Equus caballus POLDIP2, DNA polymerase delta interacting protein 2 [A0A3Q2KLL8]

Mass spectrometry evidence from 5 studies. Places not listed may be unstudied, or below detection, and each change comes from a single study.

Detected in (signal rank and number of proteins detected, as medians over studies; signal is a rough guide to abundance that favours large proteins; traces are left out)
right ventricle [#1400 of 4600 (1 study)]
right atrium [#1500 of 3900 (2 studies, 1400 to 1600)]
left ventricle [#1500 of 3600 (2 studies, 1500 to 1600)]
left atrium [#1500 of 3100 (3 studies, 820 to 1500)]
myofibroblasts [#2100 of 3200 (1 study)]
common digital extensor tendon [#2500 of 3800 (1 study)]
superficial digital flexor tendon [#3000 of 4600 (1 study)]